**Sus scrofa YTHDC2 (YTH domain containing 2) [A0A4X1U4W9]**

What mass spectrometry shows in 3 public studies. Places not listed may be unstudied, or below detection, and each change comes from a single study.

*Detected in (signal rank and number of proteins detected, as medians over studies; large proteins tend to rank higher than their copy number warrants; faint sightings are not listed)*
  pituitary gland — #3000 of 6400 (1 study)
  pancreatic ductal organoids — #4300 of 8300 (1 study)
  pancreas — #4100 of 6900 (1 study)